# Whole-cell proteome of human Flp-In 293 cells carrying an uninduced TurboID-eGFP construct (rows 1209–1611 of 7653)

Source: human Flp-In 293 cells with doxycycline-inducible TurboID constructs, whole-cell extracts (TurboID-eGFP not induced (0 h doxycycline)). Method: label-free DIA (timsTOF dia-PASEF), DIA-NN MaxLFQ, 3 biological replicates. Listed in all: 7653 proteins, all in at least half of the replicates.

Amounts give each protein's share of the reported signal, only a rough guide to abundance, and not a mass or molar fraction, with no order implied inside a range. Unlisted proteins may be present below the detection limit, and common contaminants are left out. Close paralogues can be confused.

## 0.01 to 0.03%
AAMP
AASDHPPT
ACAA2
ADD1
ADK
AKAP9
AKR7A2
AKT1S1
ALDH2
ANAPC7
ANXA7
AP1B1
AP1G1
AP2A1
AP2M1
AP2S1
AP3M1
AP3S1
APMAP
APP
ARGLU1
ARHGAP1
ARHGAP17
ARHGEF2
ARPC5L
ATP2A2
ATP5PD
ATP6V1C1
ATP6V1H
BAX
BCAT1
BOP1
BPNT1
BTF3L4
BUD23
C12orf57
C8orf33
CA2
CAPNS1
CARM1
CAST
CBX1
CCAR1
CCDC6
CCDC86
CD2AP
CD2BP2
CD320
CDC42
CDK2AP1
CDK4
CENPV
CEP43
CEP44
CHAF1B
CHMP1A
CKS1B
CKS2
CLPP
CMC1
CNBP
COA4
COASY
COIL
COPG1
COPS6
COPS8
CORO1B
COTL1
COX4I1
CPOX
CPSF7
CPVL
CSK
CSTF1
CSTF3
CTBP1
CUL1
CUL3
CUL4A
CUTC
CWC15
CWF19L1
CYCS
DARS2
DBN1
DCAF7
DCTN3
DCXR
DDX20
DDX54
DDX56
DHX29
DHX30
DHX36
DIAPH1
DNAJB1
DNASE2
DNMT1
DPYSL3
DRG2
DSP
DYNC1I2
DYNLL2
ECPAS
EEA1
EEF1A2
EIF1
EIF2A
EIF2AK2
EIF2B5
EIF4E
EIF4G3
ELP2
EMC1
EML4
ENAH
ENOPH1
EPB41L3
EPPK1
ERO1A
EXOC3
EXOSC9
FAM136A
FAM3C
FAM50A
FDFT1
FH
FIP1L1
FKBP5
FTSJ3
G3BP2
GAPVD1
GAR1
GARRE1
GCFC2
GEMIN8
GFPT1
GGCT
GINS2
GLA
GLMN
GNAS
GPATCH4
GRIPAP1
GTF3C5
GYS1
HADHB
HAUS3
HDDC2
HEATR3
HEBP2
HERC2
HEXB
HLCS
HP1BP3
HPS5
HSBP1
HSD17B12
HSF1
HTATSF1
HUWE1
IGF2BP2
IK
IMPDH1
INA
INO80C
IQGAP1
KANK2
KIF11
KIF20B
KIFAP3
KLHL42
KRI1
LAMTOR1
LAMTOR3
LARP4
LAS1L
LGALS3BP
LIG3
LLPH
LSM1
LSM6
LTV1
LYPLA1
LYRM4
LYRM7
MAK16
METAP1
METAP2
MICU2
MIX23
MMTAG2
MRI1
MRPL10
MRPL40
MRPL49
MRPS22
MRPS23
MRPS28
MRPS7
MTA1
MTAP
MTHFD2
MYH14
MYO1B
NAA10
NAA25
NAPA
NCAPD2
NCAPG
NCAPH
NCDN
NCKAP1
NDRG3
NDUFA4
NDUFB10
NDUFV2
NELFCD
NHERF1
NHLRC2
NHP2
NKRF
NLN
NME7
NOC2L
NOC4L
NOL11
NSA2
NSF
NTPCR
NUBP2
NUMA1
NUP107
NUP133
NUP153
NUP205
NUP214
NUP37
NUP43
NUP54
NUP88
NXF1
OGT
PAPSS1
PARN
PBDC1
PCCA
PDCD11
PDCD2L
PEA15
PEF1
PES1
PFKM
PHF6
PI4K2A
PI4KB
PICALM
PLEKHG1
PLIN3
PMM2
PMPCB
POLR2L
PPP1R10
PPP1R7
PPP2R5D
PRIM2
PRKAR2A
PRPF3
PRPF31
PRPS1
PRRC1
PRRC2C
PSMF1
PTPN9
PTRHD1
PWP1
PYCR2
PYGB
QKI
RAB14
RAB18
RAB1A
RAB2A
RAB35
RAB6A
RABL6
RACGAP1
RAD50
RAI14
RANBP3
RBBP9
RBIS
RBM12
RBM22
RBM4
RHEB
RPL36A
RPN1
RPRD1A
RPS6KA3
RRM2
RRP12
RRP15
RSU1
SAAL1
SAMHD1
SAR1A
SART1
SEC23A
SEC23B
SEC24C
SEC31A
SEC61G
SENP3
SEPTIN7
SEPTIN9
SERPINB6
SESN2
SF3B5
SFSWAP
SH3BGRL3
SKIC3
SLC2A1
SMARCA1
SMARCA5
SMC4
SMCHD1
SMG7
SMS
SNRNP40
SNTB2
SNX1
SNX6
SORD
SPCS3
SRPK1
STAG2
STAT3
STX12
STXBP2
SUCLG1
SUMF2
SUPT4H1
SUPT6H
SURF4
TBC1D15
TBCE
TCEA1
TCF12
THOC1
THOC5
TIMM50
TIMM8A
TIMM8B
TMEM263
TNPO3
TOP1
TOP2B
TPD52
TRIM25
TRIR
TRMT1
TRMT6
TSR2
TUBGCP2
TUBGCP3
TWF1
TXLNA
TXN2
U2SURP
UBE2E1
UBE2E2
UBTF
UCHL5
UCK2
UFD1
UFL1
UQCRC1
UQCRC2
UROD
USP10
UTP18
UTP3
UTP4
VAT1
VPS29
WBP11
WDR12
WDR26
WDR43
WDR5
WDR74
WDR82
XPOT
YRDC
YTHDC2
YTHDF3
ZC3H15
ZC3HAV1
ZNF207
ZNF428
ZNRD2